**Protein composition of zona-free metaphase II oocytes from B6C3F1 mice (rows 1–293 of 1175)**

Mature (metaphase II) oocytes were collected from B6C3F1 female mice, either naturally ovulated, released after stimulation with equine and human chorionic gonadotropins, or matured in vitro, and the conditions were pooled. Pools of several hundred oocytes were freed of their zona pellucida in acidic Tyrode solution and lysed for proteomics. Mouse oocytes build up a large store of maternal proteins during growth, and early embryos depend on this store until their own genome is activated.

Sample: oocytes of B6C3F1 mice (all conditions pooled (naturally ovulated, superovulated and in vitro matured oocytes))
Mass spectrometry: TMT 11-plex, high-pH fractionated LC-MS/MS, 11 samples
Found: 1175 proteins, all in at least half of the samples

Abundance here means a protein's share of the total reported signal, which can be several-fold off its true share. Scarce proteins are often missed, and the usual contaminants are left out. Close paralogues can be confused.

Rank	Gene	Description	Abundance (ppm)
1	Padi6	Inactive protein-arginine deiminase type-6	22000
2	Uhrf1	E3 ubiquitin-protein ligase UHRF1	16000
3	Nlrp5	NACHT, LRR and PYD domains-containing protein 5	16000
4	Hspa8	Heat shock cognate 71 kDa protein	16000
5	Uchl1	Ubiquitin carboxyl-terminal hydrolase isozyme L1	15000
6	Hsp90b1	Endoplasmin	15000
7	Ldhb	L-lactate dehydrogenase B chain	14000
8	Hspa5	Endoplasmic reticulum chaperone BiP	13000
9	Hsp90aa1	Heat shock protein HSP 90-alpha	11000
10	Pdia3	Protein disulfide-isomerase A3	10000
11	Khdc3	KH domain-containing protein 3	9800
12	Rdx	Radixin	9600
13	Pkm	Pyruvate kinase PKM	9300
14	Dnmt1	DNA (cytosine-5)-methyltransferase 1	8700
15	Actb/Acta1/Actc1/…	Actin, cytoplasmic 1	8300
16	Skp1	S-phase kinase-associated protein 1	7300
17	Hspd1	60 kDa heat shock protein, mitochondrial	7000
18	Prdx1	Peroxiredoxin-1	7000
19	Myh9	Myosin-9	6900
20	Ywhaz	14-3-3 protein zeta/delta	6600
21	Rps27a/Ubc/Ubb/…	Ubiquitin-ribosomal protein eS31 fusion protein	6500
22	Hspa9	Stress-70 protein, mitochondrial	6200
23	Pla2g4c	Cytosolic phospholipase A2 gamma	6000
24	Pdia4	Protein disulfide-isomerase A4	5600
25	Eef1a1	Elongation factor 1-alpha 1	5200
26	Tle6	Transducin-like enhancer protein 6	5200
27	Nlrp4f	NACHT, LRR and PYD domains-containing protein 4F	5100
28	Ywhag	14-3-3 protein gamma	5100
29	Eea1	Early endosome antigen 1	4900
30	Stip1	Stress-induced-phosphoprotein 1	4900
31	Aldh9a1	4-trimethylaminobutyraldehyde dehydrogenase	4800
32	Aldh2	Aldehyde dehydrogenase, mitochondrial	4800
33	Hyou1	Hypoxia up-regulated protein 1	4800
34	Tubb4b/Tubb4a	Tubulin beta-4B chain	4700
35	Zp3	Zona pellucida sperm-binding protein 3	4600
36	Nudt5	ADP-sugar pyrophosphatase	4500
37	Prdx2	Peroxiredoxin-2	4300
38	Anxa7	Annexin A7	4300
39	Tuba1b/Tuba1a/Tuba1c	Tubulin alpha-1B chain	4200
40	P4hb	Protein disulfide-isomerase	4200
41	Flnb	Filamin-B	4100
42	Zp2	Zona pellucida sperm-binding protein 2	4000
43	Aldoa	Fructose-bisphosphate aldolase A	3900
44	Nlrp14	NACHT, LRR and PYD domains-containing protein 14	3800
45	Rnf114	E3 ubiquitin-protein ligase RNF114	3800
46	Gapdh	Glyceraldehyde-3-phosphate dehydrogenase	3700
47	Hsph1	Heat shock protein 105 kDa	3500
48	Acat1	Acetyl-CoA acetyltransferase, mitochondrial	3400
49	Pdcd6ip	Programmed cell death 6-interacting protein	3400
50	G6pdx	Glucose-6-phosphate 1-dehydrogenase X	3400
51	Zbed3	Zinc finger BED domain-containing protein 3	3300
52	Mvp	Major vault protein	3300
53	Tomm34	Mitochondrial import receptor subunit TOM34	3200
54	Pecr	Peroxisomal trans-2-enoyl-CoA reductase	3200
55	Vcp	Transitional endoplasmic reticulum ATPase	3200
56	Ppia	Peptidyl-prolyl cis-trans isomerase A	3200
57	Bpgm	Bisphosphoglycerate mutase	3200
58	Ooep	Oocyte-expressed protein homolog	3200
59	Cct3	T-complex protein 1 subunit gamma	3200
60	Eno1	Alpha-enolase	3100
61	Cfl1	Cofilin-1	3000
62	Hspe1	10 kDa heat shock protein, mitochondrial	3000
63	Sod1	Superoxide dismutase [Cu-Zn]	3000
64	Pabpc1l	Polyadenylate-binding protein 1-like	3000
65	Nsf	Vesicle-fusing ATPase	3000
66	Oas1e	2'-5' oligoadenylate synthetase 1E	2800
67	Rufy1	RUN and FYVE domain-containing protein 1	2800
68	Ywhaq	14-3-3 protein theta	2700
69	Hspa4	Heat shock 70 kDa protein 4	2700
70	Tacc3	Transforming acidic coiled-coil-containing protein 3	2700
71	Cct7	T-complex protein 1 subunit eta	2700
72	Mdh2	Malate dehydrogenase, mitochondrial	2600
73	Eef2	Elongation factor 2	2600
74	Actn4	Alpha-actinin-4	2500
75	Dld	Dihydrolipoyl dehydrogenase, mitochondrial	2500
76	Wdr1	WD repeat-containing protein 1	2500
77	Dsp	Desmoplakin	2500
78	Myh11	Myosin-11	2400
79	Cryl1	Lambda-crystallin homolog	2400
80	Obox2	Inactive oocyte-specific homeobox protein 2	2300
81	Atp5f1a	ATP synthase F(1) complex subunit alpha, mitochondrial	2300
82	Idh3a	Isocitrate dehydrogenase [NAD] subunit alpha, mitochondrial	2300
83	Spin1	Spindlin-1	2300
84	Sh3bgrl3	SH3 domain-binding glutamic acid-rich-like protein 3	2200
85	Pdcd5	Programmed cell death protein 5	2200
86	Lcp1	Plastin-2	2200
87	Igf2bp2	Insulin-like growth factor 2 mRNA-binding protein 2	2100
88	Bub1b	Mitotic checkpoint serine/threonine-protein kinase BUB1 beta	2100
89	Ywhae	14-3-3 protein epsilon	2100
90	Immt	MICOS complex subunit Mic60	2000
91	Lamb1	Laminin subunit beta-1	2000
92	Tpi1	Triosephosphate isomerase	2000
93	Cct8	T-complex protein 1 subunit theta	2000
94	Chchd3	MICOS complex subunit Mic19	2000
95	Akr1b1	Aldo-keto reductase family 1 member B1	2000
96	Hook1	Protein Hook homolog 1	2000
97	Pcbp1	Poly(rC)-binding protein 1	1900
98	Pgk1	Phosphoglycerate kinase 1	1900
99	Calr	Calreticulin	1900
100	Afg3l2	Mitochondrial inner membrane m-AAA protease component AFG3L2	1900
101	Cfl2	Cofilin-2	1800
102	Thop1	Thimet oligopeptidase	1800
103	Pacsin2	Protein kinase C and casein kinase substrate in neurons protein 2	1800
104	Pdia6	Protein disulfide-isomerase A6	1800
105	Atp5f1b	ATP synthase F(1) complex catalytic subunit beta, mitochondrial	1800
106	Uba1	Ubiquitin-like modifier-activating enzyme 1	1800
107	Ncl	Nucleolin	1800
108	Dlat	Dihydrolipoyllysine-residue acetyltransferase component of pyruvate dehydrogenase complex, mitochondrial	1700
109	Phb2	Prohibitin-2	1700
110	Cul1	Cullin-1	1700
111	Elob	Elongin-B	1700
112	Akr1a1	Aldo-keto reductase family 1 member A1	1700
113	Cct4	T-complex protein 1 subunit delta	1700
114	Gdi2	Rab GDP dissociation inhibitor beta	1700
115	Gatd3	Glutamine amidotransferase-like class 1 domain-containing protein 3, mitochondrial	1700
116	Ckb	Creatine kinase B-type	1700
117	Rps25	Small ribosomal subunit protein eS25	1700
118	Rab11b/Rab11a	Ras-related protein Rab-11B	1700
119	Gyg1	Glycogenin-1	1700
120	H4c1	Histone H4	1700
121	Ybx2	Y-box-binding protein 2	1700
122	Fbxw19	F-box and WD-40 domain protein 19	1700
123	Cltc	Clathrin heavy chain 1	1600
124	Tkt	Transketolase	1600
125	Anxa6	Annexin A6	1600
126	Atg16l1	Autophagy-related protein 16-1	1600
127	Nudc	Nuclear migration protein nudC	1600
128	Sugt1	Protein SGT1 homolog	1600
129	Nlrp2	NACHT	1600
130	Ktn1	Kinectin	1600
131	Vma22	Vacuolar ATPase assembly protein VMA22	1600
132	H2bc4/H2bc9/H2bc14/…	Histone H2B type 1-C/E/G	1600
133	Phb1	Prohibitin 1	1600
134	Rhoa	Transforming protein RhoA	1600
135	Mtmr14	Phosphatidylinositol-3,5-bisphosphate 3-phosphatase MTMR14	1600
136	Zar1	Zygote arrest protein 1	1500
137	Eif4enif1	Eukaryotic translation initiation factor 4E transporter	1500
138	Fbxw24	F-box and WD-40 domain protein 24	1500
139	Cct2	T-complex protein 1 subunit beta	1500
140	Dnajc9	DnaJ homolog subfamily C member 9	1500
141	Tbca	Tubulin-specific chaperone A	1500
142	Map4	Microtubule-associated protein 4	1500
143	Ada	Adenosine deaminase	1500
144	Gm813	Ferritin	1500
145	Cand1	Cullin-associated NEDD8-dissociated protein 1	1500
146	Lonp1	Lon protease homolog, mitochondrial	1500
147	Dppa5a	Developmental pluripotency-associated protein 5A	1400
148	Lsm14b	Protein LSM14 homolog B	1400
149	Ak4	Adenylate kinase 4, mitochondrial	1400
150	Ppp2r1a	Serine/threonine-protein phosphatase 2A 65 kDa regulatory subunit A alpha isoform	1400
151	Aass	Alpha-aminoadipic semialdehyde synthase, mitochondrial	1400
152	Ran/Rasl2-9	GTP-binding nuclear protein Ran	1400
153	Ddx19a	ATP-dependent RNA helicase DDX19A	1400
154	Txndc5	Thioredoxin domain-containing protein 5	1400
155	Nexn	Nexilin	1400
156	Pfdn1	Prefoldin subunit 1	1400
157	Ezhip	EZH inhibitory protein	1400
158	Tpm3-rs7	Tropomyosin 3, related sequence 7	1400
159	Astl	Astacin-like metalloendopeptidase	1400
160	Tcp1	T-complex protein 1 subunit alpha	1400
161	Afdn	Afadin	1400
162	Atp6v1e1/Atp6v1e2	V-type proton ATPase subunit E 1	1300
163	Nedd8	Ubiquitin-like protein NEDD8	1300
164	Lmna	Prelamin-A/C	1300
165	Dbi	Acyl-CoA-binding protein	1300
166	Cox6b1	Cytochrome c oxidase subunit 6B1	1300
167	Cgn	Cingulin	1300
168	Fabp5	Fatty acid-binding protein 5	1300
169	Hspa4l	Heat shock 70 kDa protein 4L	1300
170	Creld2	Protein disulfide isomerase Creld2	1300
171	Pebp1	Phosphatidylethanolamine-binding protein 1	1300
172	Pdzk1	Na(+)/H(+) exchange regulatory cofactor NHE-RF3	1300
173	Pabpc4	Polyadenylate-binding protein	1200
174	Nucb1	Nucleobindin-1	1200
175	Ube2m	NEDD8-conjugating enzyme Ubc12	1200
176	Pcna	Proliferating cell nuclear antigen	1200
177	Mat2b	Methionine adenosyltransferase 2 subunit beta	1200
178	Myl6	Myosin light polypeptide 6	1200
179	Prdx4	Peroxiredoxin-4	1200
180	Nasp	Nuclear autoantigenic sperm protein	1200
181	Rpl13	Large ribosomal subunit protein eL13	1200
182	Clta	Clathrin light chain A	1200
183	Ogdh	2-oxoglutarate dehydrogenase complex component E1	1200
184	Hsp90ab1	Heat shock protein HSP 90-beta	1200
185	Mphosph6	M-phase phosphoprotein 6	1200
186	Ak2	Adenylate kinase 2, mitochondrial	1200
187	Upf1	Regulator of nonsense transcripts 1	1200
188	Cct6a	T-complex protein 1 subunit zeta	1200
189	Calm3/Calm2/Calm1/…	Calmodulin-3	1200
190	Aifm1	Apoptosis-inducing factor 1, mitochondrial	1200
191	E330034G19Rik	Uncharacterized protein	1200
192	Dync1h1	Cytoplasmic dynein 1 heavy chain 1	1200
193	Idh1	Isocitrate dehydrogenase [NADP] cytoplasmic	1200
194	Gcc2	GRIP and coiled-coil domain-containing protein 2	1200
195	Tbcb	Tubulin-folding cofactor B	1100
196	Dnajc7	DnaJ homolog subfamily C member 7	1100
197	Park7	Parkinson disease protein 7 homolog	1100
198	Ddx3x/Ddx3y/D1Pas1	ATP-dependent RNA helicase DDX3X	1100
199	Plin2	Perilipin-2	1100
200	Slbp	Histone RNA hairpin-binding protein	1100
201	Vat1	Synaptic vesicle membrane protein VAT-1 homolog	1100
202	Apeh	Acylamino-acid-releasing enzyme	1100
203	Psmc2	26S proteasome regulatory subunit 7	1100
204	Rpl11	Large ribosomal subunit protein uL5	1100
205	Plin3	Perilipin-3	1100
206	Capza1	F-actin-capping protein subunit alpha-1	1100
207	Eprs1	Bifunctional glutamate/proline--tRNA ligase	1100
208	Sdhb	Succinate dehydrogenase [ubiquinone] iron-sulfur subunit, mitochondrial	1100
209	Arcn1	Coatomer subunit delta	1100
210	Polr2d	DNA-directed RNA polymerase II subunit RPB4	1100
211	Pdha1	Pyruvate dehydrogenase E1 component subunit alpha, somatic form, mitochondrial	1100
212	Hsd17b4	Peroxisomal multifunctional enzyme type 2	1100
213	Pls1	Plastin-1	1100
214	Cnbp	CCHC-type zinc finger nucleic acid binding protein	1100
215	Anxa1	Annexin A1	1100
216	Rps19	Small ribosomal subunit protein eS19	1100
217	Prkcsh	Glucosidase 2 subunit beta	1100
218	Hspa2	Heat shock-related 70 kDa protein 2	1100
219	Gdpd1	Lysophospholipase D GDPD1	1100
220	Echs1	Enoyl-CoA hydratase, mitochondrial	1100
221	Cdc37	Hsp90 co-chaperone Cdc37	1100
222	Glrx	Glutaredoxin-1	1100
223	Oosp1	Oocyte-secreted protein 1	1100
224	Pc	Pyruvate carboxylase, mitochondrial	1100
225	Psmb6	Proteasome subunit beta type-6	1000
226	Kpna2	Importin subunit alpha-1	1000
227	Cct5	T-complex protein 1 subunit epsilon	1000
228	Mthfd1	C-1-tetrahydrofolate synthase, cytoplasmic	1000
229	H3c1/H3-3a/H3-5/…	Histone H3.1	1000
230	Psma5	Proteasome subunit alpha type-5	1000
231	Glrx5	Glutaredoxin-related protein 5, mitochondrial	1000
232	St13	Hsc70-interacting protein	1000
233	Rps3a	Small ribosomal subunit protein eS1	1000
234	Arhgdia	Rho GDP-dissociation inhibitor 1	1000
235	Hspa1a/Hspa1b	Heat shock 70 kDa protein 1A	1000
236	Gnb1	Guanine nucleotide-binding protein G(I)/G(S)/G(T) subunit beta-1	1000
237	Aldh7a1	Alpha-aminoadipic semialdehyde dehydrogenase	990
238	Chchd2	Coiled-coil-helix-coiled-coil-helix domain-containing protein 2	990
239	Psmc4	26S proteasome regulatory subunit 6B	990
240	Vbp1	Prefoldin subunit 3	990
241	Eloc	Elongin-C	980
242	Wwc2	Protein WWC2	980
243	Zfp57	Zinc finger protein 57	980
244	Npm2	Nucleoplasmin-2	970
245	Rida	2-iminobutanoate/2-iminopropanoate deaminase	970
246	Dnaja2	DnaJ homolog subfamily A member 2	960
247	Slc25a5	ADP/ATP translocase 2	960
248	Lyz1/Lyz2	Lysozyme C-1	960
249	Adss2	Adenylosuccinate synthetase isozyme 2	950
250	Dlst	Dihydrolipoyllysine-residue succinyltransferase component of 2-oxoglutarate dehydrogenase complex, mitochondrial	950
251	Chchd6	MICOS complex subunit Mic25	940
252	Sucla2	Succinate--CoA ligase [ADP-forming] subunit beta, mitochondrial	940
253	Edc4	Enhancer of mRNA-decapping protein 4	940
254	Tfam	Transcription factor A, mitochondrial	930
255	Timm44	Mitochondrial import inner membrane translocase subunit TIM44	930
256	Dnm1l	Dynamin-1-like protein	920
257	Qdpr	Dihydropteridine reductase	920
258	Rfpl4a	Ret finger protein-like 4A	920
259	Cenpf	Centromere protein F	910
260	Myl12b	Myosin regulatory light chain 12B	910
261	Mecr	Enoyl-[acyl-carrier-protein] reductase, mitochondrial	910
262	Ubxn1	UBX domain-containing protein 1	910
263	Atp2a2	Sarcoplasmic/endoplasmic reticulum calcium ATPase 2	900
264	Sh3glb2	Endophilin-B2	900
265	Psma6	Proteasome subunit alpha type-6	890
266	Lhpp	Phospholysine phosphohistidine inorganic pyrophosphate phosphatase	890
267	Ppib	Peptidyl-prolyl cis-trans isomerase B	890
268	Mdh1	Malate dehydrogenase, cytoplasmic	890
269	Gps1	COP9 signalosome complex subunit 1	880
270	Cpt2	Carnitine O-palmitoyltransferase 2, mitochondrial	880
271	Opa1	Dynamin-like GTPase OPA1, mitochondrial	880
272	Dstn	Destrin	880
273	Ywhah	14-3-3 protein eta	880
274	Apoe	Apolipoprotein E	870
275	Fbxw28	F-box and WD-40 domain protein 28	870
276	Tubb6	Tubulin beta-6 chain	870
277	Etfb	Electron transfer flavoprotein subunit beta	860
278	Flna	Filamin-A	860
279	Pfn1	Profilin-1	860
280	Lrrc47	Leucine-rich repeat-containing protein 47	850
281	Ahsa1	Activator of 90 kDa heat shock protein ATPase homolog 1	850
282	Sh3glb1	Endophilin-B1	850
283	Kpnb1	Importin subunit beta-1	850
284	Sorbs1	Sorbin and SH3 domain-containing protein 1	840
285	Copb2	Coatomer subunit beta'	840
286	Crip2	Cysteine-rich protein 2	840
287	Tubb5	Tubulin beta-5 chain	830
288	Nap1l4	Nucleosome assembly protein 1-like 4	830
289	Gstm5	Glutathione S-transferase Mu 5	820
290	Rpl30	Large ribosomal subunit protein eL30	820
291	Ppp1r7	Protein phosphatase 1 regulatory subunit 7	820
292	Rpl6	Large ribosomal subunit protein eL6	810
293	Sh3gl1/Sh3gl2	Endophilin-A2	800

Components of the oocyte subcortical maternal complex rank near the top: PADI6, NLRP5 (MATER), KHDC3 (FILIA) and TLE6, alongside other maternal-effect proteins such as UHRF1 and DNMT1. Zona pellucida glycoproteins ZP2 and ZP3 are still detected even though the zona was removed before lysis, so they may partly reflect zona material left behind. Values are each protein's share of the total iBAQ signal (roughly its molar fraction), not absolute amounts. The replicates are splits of pooled lysates, not independent biological samples.